P08285 Histone H1.03 in Gallus gallus

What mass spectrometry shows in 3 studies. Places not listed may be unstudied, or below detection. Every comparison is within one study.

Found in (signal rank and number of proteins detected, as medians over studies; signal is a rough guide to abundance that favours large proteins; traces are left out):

  DT40 cells — #1900 of 6100 (1 study)

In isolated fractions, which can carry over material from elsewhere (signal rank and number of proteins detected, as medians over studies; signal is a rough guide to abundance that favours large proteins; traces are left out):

  DT40 cells, chromatin — #170 of 4200 (1 study)

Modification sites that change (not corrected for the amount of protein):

  S192 phosphorylation (P08285): cold storage at 16 °C for 1 day vs fresh — chicken embryos (blastoderm) — 2.7x lower (n=3)
  S192 phosphorylation (P08285): diapause (cold storage at 16 °C for about a week) vs fresh — chicken embryos (blastoderm) — 3.2x lower (n=3)
  S192 phosphorylation (P08285): 4 h incubation at 37.8 °C vs diapause — chicken embryos (blastoderm) — 2x higher (n=3)